Title: FAM45A family with sequence similarity 45, member A in Sus scrofa [ENSSSCP00000011379]

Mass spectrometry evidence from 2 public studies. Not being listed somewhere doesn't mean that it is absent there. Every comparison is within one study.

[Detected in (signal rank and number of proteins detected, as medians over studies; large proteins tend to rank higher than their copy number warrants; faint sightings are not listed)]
granulosa cells; rank 2500 of 4300 (1 study)
left atrium; rank 3200 of 5200 (1 study)
right atrium; rank 3200 of 5200 (1 study)
left ventricle; rank 3300 of 5000 (1 study)
right ventricle; rank 3500 of 5000 (1 study)